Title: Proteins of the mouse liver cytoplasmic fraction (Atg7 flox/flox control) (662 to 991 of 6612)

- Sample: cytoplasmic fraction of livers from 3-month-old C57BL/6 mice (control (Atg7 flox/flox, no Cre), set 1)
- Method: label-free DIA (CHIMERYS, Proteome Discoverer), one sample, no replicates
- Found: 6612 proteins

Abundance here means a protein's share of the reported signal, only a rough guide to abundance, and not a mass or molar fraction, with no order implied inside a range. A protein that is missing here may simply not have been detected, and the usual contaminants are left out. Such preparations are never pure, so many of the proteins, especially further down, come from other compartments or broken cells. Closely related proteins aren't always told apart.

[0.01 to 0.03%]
- A1cf: known location: nucleus and endoplasmic reticulum
- Abcc2: known location: apical cell membrane
- Abcc6: known location: basolateral cell membrane and basal cell membrane
- Acacb: known location: mitochondrion
- Acadsb: known location: mitochondrion
- Acot1: known location: cytoplasm and cytosol
- Acot12: known location: cytoplasm and cytosol
- Acot13: known location: cytoplasm and cytosol
- Acot4: known location: peroxisome
- Acsm3: known location: mitochondrion
- Acss2: known location: cytoplasm and cytosol
- Acss3: known location: mitochondrion
- Actn1: known location: cytoplasm and cytoskeleton
- Acy1: known location: cytoplasm
- Acy3: known location: apical cell membrane and cytoplasm
- Adhfe1: known location: mitochondrion
- Agmat: known location: mitochondrion
- Ahsa1: known location: cytoplasm and cytosol
- Aldh16a1
- Anp32a: known location: nucleus and cytoplasm
- Anxa2: known location: secreted and extracellular space
- Anxa7
- Aox1: known location: cytoplasm
- Ap1m1: known location: Golgi and cytoplasmic vesicle
- Ap2b1: known location: cell membrane and membrane
- Ap2m1: known location: cell membrane and membrane
- Apeh: known location: cytoplasm
- Arpc2: known location: cytoplasm and cytoskeleton
- As3mt: known location: cytoplasm and cytosol
- Atad3a: known location: mitochondrion
- Atl3: known location: endoplasmic reticulum
- Atox1
- Atp1b1: known location: cell membrane and apical cell membrane
- Atp5mg: known location: mitochondrion
- Atp5mk: known location: mitochondrion
- Atp6v1b2: known location: apical cell membrane and melanosome
- Baat: known location: cytoplasm and cytosol
- Bbox1: known location: cytoplasm
- Bcap31: known location: endoplasmic reticulum
- Bsg: known location: cell membrane and photoreceptor inner segment
- C4b: known location: secreted and cell surface
- Ca5a: known location: mitochondrion
- Calu: known location: endoplasmic reticulum and Golgi
- Cap1: known location: cell membrane
- Caprin1: known location: cytoplasm and cytoplasmic ribonucleoprotein granule
- Capza2
- Capzb: known location: cytoplasm and cytoskeleton
- Cbr4: known location: mitochondrion
- Cct5: known location: cytoplasm and cytoskeleton
- Cct6a: known location: cytoplasm
- Cdc42: known location: cell membrane and midbody
- Ces1e: known location: endoplasmic reticulum and microsome membrane
- Ces2c: known location: microsome and endoplasmic reticulum
- Cfl1: known location: nucleus and cytoplasm
- Cfl2: known location: nucleus and cytoplasm
- Clpx: known location: mitochondrion
- Clybl: known location: mitochondrion
- Cmpk1: known location: nucleus and cytoplasm
- Cnpy2: known location: endoplasmic reticulum
- Coq9: known location: mitochondrion
- Cox5a: known location: mitochondrion
- Cox5b: known location: mitochondrion
- Cox6a1: known location: mitochondrion
- Cp: known location: secreted
- Ctnna1: known location: cytoplasm and cytoskeleton
- Ctsc: known location: lysosome
- Ctsh: known location: lysosome
- Ctsz: known location: lysosome
- Cyp2c23: known location: endoplasmic reticulum and microsome membrane
- Cyp4f14: known location: endoplasmic reticulum and microsome membrane
- Cyp4v2: known location: endoplasmic reticulum
- Ddi2: known location: cytoplasm and cytosol
- Ddx1: known location: nucleus and cytoplasm
- Ddx5: known location: nucleus and nucleolus
- Dhcr24: known location: endoplasmic reticulum and Golgi
- Dhtkd1: known location: mitochondrion
- Dnaja1: known location: membrane and cytoplasm
- Dnajc3: known location: endoplasmic reticulum
- Dsg2: known location: cell membrane and cell junction
- Ebp: known location: endoplasmic reticulum and nucleus
- Echdc1: known location: cytoplasm and cytosol
- Echdc2: known location: mitochondrion
- Echdc3: known location: mitochondrion
- Ehd1: known location: recycling endosome membrane and early endosome membrane
- Eif2s1: known location: cytoplasm and stress granule
- Eif2s2: known location: cytoplasm and cytosol
- Eif2s3x: known location: cytoplasm and cytosol
- Eif3c: known location: cytoplasm
- Eif3e: known location: cytoplasm and nucleus
- Eif3j2: known location: cytoplasm
- Eif3l: known location: cytoplasm
- Eif4a2
- Eif4b
- Eif5: known location: cytoplasm
- Entpd5: known location: endoplasmic reticulum and secreted
- Erp44: known location: endoplasmic reticulum
- Etf1: known location: cytoplasm
- Etnppl: known location: mitochondrion
- Fabp5: known location: cytoplasm and nucleus
- Fahd1: known location: mitochondrion and cytoplasm
- FAM120A: known location: cytoplasm and cell membrane
- Farsa: known location: cytoplasm
- Farsb: known location: cytoplasm
- Fau: known location: nucleus and cytoplasm
- Fermt2: known location: cytoplasm and cell cortex
- Fkbp2: known location: endoplasmic reticulum
- Fkbp3: known location: nucleus
- Fth1: known location: cytoplasm and cytoplasmic vesicle
- Galk1
- Gchfr: known location: nucleus and cytoplasm
- Gclm
- Gcn1: known location: cytoplasm
- Gdi1: known location: cytoplasm and Golgi
- Glrx3: known location: cytoplasm and cytosol
- Glyctk: known location: cytoplasm
- Gne: known location: cytoplasm and cytosol
- Gnpnat1: known location: Golgi and endosome membrane
- Gpam: known location: mitochondrion
- Gphn: known location: postsynaptic cell membrane and cell membrane
- Grpel1: known location: mitochondrion
- Gsr: known location: mitochondrion and cytoplasm
- Gstm6: known location: cytoplasm
- Gys2
- H2-D1: known location: membrane
- H2-K1: known location: membrane
- H2-Q10: known location: membrane
- Hacd3: known location: endoplasmic reticulum
- Hdhd3
- Hebp1: known location: cytoplasm
- Hm13: known location: endoplasmic reticulum and membrane
- Hnrnpd: known location: nucleus and cytoplasm
- Hnrnpu: known location: nucleus and chromosome
- Hpgd: known location: cytoplasm
- Hsd17b11: known location: endoplasmic reticulum and lipid droplet
- Hsd17b12: known location: endoplasmic reticulum
- Hsph1: known location: cytoplasm and nucleus
- Hykk: known location: cytoplasm
- Iah1
- Iars1: known location: cytoplasm and cytosol
- Iars2: known location: mitochondrion
- Ide: known location: cytoplasm and cytosol
- Isoc1
- Isoc2a: known location: cytoplasm and nucleus
- Iyd: known location: cell membrane and cytoplasmic vesicle membrane
- Kars1: known location: cytoplasm and cytosol
- Keg1: known location: cytoplasm and cytoskeleton
- Kng1: known location: secreted and extracellular space
- Kpnb1: known location: cytoplasm and nucleus
- Kyat1: known location: cytoplasm and cytosol
- L2hgdh: known location: mitochondrion
- Lactb: known location: mitochondrion
- Lactb2: known location: mitochondrion
- Lancl1: known location: cytoplasm and cell membrane
- Lars1: known location: cytoplasm
- Lasp1: known location: cytoplasm and cell cortex
- Lipa: known location: lysosome
- Lrpap1: known location: rough endoplasmic reticulum lumen and endoplasmic reticulum
- Lss: known location: endoplasmic reticulum
- Lypla1: known location: cytoplasm and cell membrane
- Man2a1: known location: Golgi
- Manf: known location: secreted and endoplasmic reticulum
- Mecr: known location: mitochondrion
- Mgll: known location: cytoplasm and cytosol
- Mia3: known location: endoplasmic reticulum
- Mlycd: known location: cytoplasm and mitochondrion
- Mogs: known location: endoplasmic reticulum
- Mrc1: known location: endosome membrane and cell membrane
- Msn: known location: cell membrane and cytoplasm
- Mtch2: known location: mitochondrion
- Mtco1: known location: mitochondrion
- Mtdh: known location: endoplasmic reticulum and nucleus
- Mug1: known location: secreted
- Mup3: known location: secreted
- Myl12b
- Myl6
- Napa: known location: cell membrane
- Naprt: known location: cytoplasm and cytosol
- Nat8f1: known location: membrane
- Nat8f2: known location: membrane
- Naxd: known location: mitochondrion
- Ndufa11: known location: mitochondrion
- Ndufa12: known location: mitochondrion
- Ndufa8: known location: mitochondrion
- Ndufb7: known location: mitochondrion
- Ndufc2: known location: mitochondrion
- Ndufs7: known location: mitochondrion
- Ndufs8: known location: mitochondrion
- Ndufv1: known location: mitochondrion
- Nipsnap3b: known location: cytoplasm and cytosol
- Nomo1: known location: endoplasmic reticulum
- Npm1: known location: nucleus and nucleolus
- Nucb1: known location: Golgi and cytoplasm
- Opa1: known location: mitochondrion
- Paics
- Pcbp2: known location: nucleus and cytoplasm
- Pctp: known location: cytoplasm
- Pdcd6ip: known location: cytoplasm and cytosol
- Pdlim1: known location: cytoplasm and cytoskeleton
- Pdxk: known location: cytoplasm and cytosol
- Pdzk1: known location: membrane and cell membrane
- Pgls: known location: cytoplasm
- Pgrmc2: known location: membrane and nucleus
- Pitrm1: known location: mitochondrion
- Pkm: known location: cytoplasm and nucleus
- Plg: known location: secreted
- Plpbp
- Pm20d1: known location: secreted
- Pmm2: known location: cytoplasm
- Pnpo
- Ppa2: known location: mitochondrion
- Ppid: known location: cytoplasm and nucleus
- Ppp1ca: known location: cytoplasm and nucleus
- Ppp2r1a: known location: cytoplasm and nucleus
- Prdx4: known location: cytoplasm and endoplasmic reticulum
- Prep: known location: cytoplasm
- Prodh2
- Psap: known location: secreted and lysosome
- Psma3: known location: cytoplasm and nucleus
- Psma4: known location: cytoplasm and nucleus
- Psmb1: known location: cytoplasm and nucleus
- Psmb2: known location: cytoplasm and nucleus
- Psmb4: known location: cytoplasm and nucleus
- Psmb5: known location: cytoplasm and nucleus
- Psmb8: known location: cytoplasm and nucleus
- Psmc1: known location: cytoplasm and nucleus
- Psmc4: known location: cytoplasm and nucleus
- Psmc6: known location: cytoplasm and nucleus
- Psmd13
- Psmd7
- Ptbp1: known location: nucleus
- Ptma: known location: nucleus
- Ptms
- Qars1: known location: cytoplasm and cytosol
- Rab11b: known location: recycling endosome membrane and cytoplasmic vesicle
- Rab14: known location: recycling endosome and early endosome membrane
- Rab2a: known location: endoplasmic reticulum and melanosome
- Rab5a: known location: cell membrane and early endosome membrane
- Rangap1: known location: cytoplasm and nucleus
- Rap1a: known location: cell membrane and cell junction
- Retsat: known location: endoplasmic reticulum
- Rhoa: known location: cell membrane and cytoplasm
- Rmdn3: known location: mitochondrion and cytoplasm
- Rpl10: known location: cytoplasm
- Rpl11: known location: nucleus and nucleolus
- Rpl21: known location: cytoplasm and cytosol
- Rpl23a: known location: cytoplasm and nucleus
- Rpl24: known location: cytoplasm
- Rpl26: known location: cytoplasm
- Rpl28: known location: cytoplasm
- Rpl32: known location: cytoplasm
- Rpl35: known location: cytoplasm
- Rpl8: known location: cytoplasm
- Rps20: known location: cytoplasm
- Rps23: known location: cytoplasm and cytosol
- Rps25: known location: cytoplasm
- Rps26: known location: cytoplasm and cytosol
- Rtcb: known location: nucleus and cytoplasm
- Rtn4ip1: known location: mitochondrion
- Sacm1l: known location: endoplasmic reticulum and Golgi
- Sars1: known location: cytoplasm and nucleus
- Scly: known location: cytoplasm and cytosol
- Scrn2
- Sdhc: known location: mitochondrion
- Sec24a: known location: cytoplasmic vesicle and copii-coated vesicle membrane
- Sec61a1: known location: endoplasmic reticulum
- Sec61b: known location: endoplasmic reticulum
- Sec63: known location: endoplasmic reticulum
- Sephs2
- Serbp1: known location: cytoplasm and nucleus
- Serpina1a: known location: secreted
- Serpina3k: known location: secreted
- Serpina3m: known location: secreted
- Sfxn2: known location: mitochondrion
- Shpk: known location: cytoplasm
- Skp1
- Slc25a22: known location: mitochondrion
- Slc2a2: known location: cell membrane
- Slc38a3: known location: cell membrane and basolateral cell membrane
- Slco1b2: known location: cell membrane
- Snx2: known location: early endosome membrane and cell projection
- Snx5: known location: endosome and early endosome
- Spryd4
- Sptbn1: known location: cytoplasm and cytoskeleton
- Srp68: known location: cytoplasm and nucleus
- Srsf1: known location: cytoplasm and nucleus
- Ssr1: known location: endoplasmic reticulum
- Syncrip: known location: nucleus and nucleoplasm
- Tagln2
- Tdo2
- Thnsl2
- Timm44: known location: mitochondrion
- Tmem14c: known location: mitochondrion
- Tpm1: known location: cytoplasm and cytoskeleton
- Tpp2: known location: cytoplasm and nucleus
- Tpt1: known location: cytoplasm
- Ttc36
- Tubb5: known location: cytoplasm and cytoskeleton
- Txndc5: known location: endoplasmic reticulum
- Txnrd1: known location: cytoplasm
- Txnrd2: known location: mitochondrion
- Ubr4: known location: cytoplasm and cytoskeleton
- Uggt1: known location: endoplasmic reticulum
- Ugt3a1: known location: membrane
- Upb1: known location: cytoplasm
- Uqcrh: known location: mitochondrion
- Uso1: known location: cytoplasm and cytosol
- Usp5: known location: cytoplasm and stress granule
- Usp9x: known location: cytoplasm and cytosol
- Vapa: known location: endoplasmic reticulum and cell membrane
- Vapb: known location: endoplasmic reticulum
- Vdac2: known location: mitochondrion and membrane
- Vdac3: known location: mitochondrion and membrane
- Vps35: known location: cytoplasm and membrane
- Wdr1: known location: cytoplasm and cytoskeleton
- Xylb
- Yars1: known location: cytoplasm and nucleus
- Ywhab: known location: cytoplasm and melanosome
- Ywhaq: known location: cytoplasm

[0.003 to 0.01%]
- Abca6: known location: Golgi
- Aspg
- Dpp3: known location: cytoplasm and cytosol
- Eif3f: known location: cytoplasm
- Gart
- Gck: known location: cytoplasm and nucleus
- Gfm1: known location: mitochondrion
- Mars1: known location: cytoplasm and cytosol
- Mbl2: known location: secreted
- Mia2: known location: endoplasmic reticulum
- Rab1a: known location: Golgi and endoplasmic reticulum
- Ube2l3: known location: nucleus and cytoplasm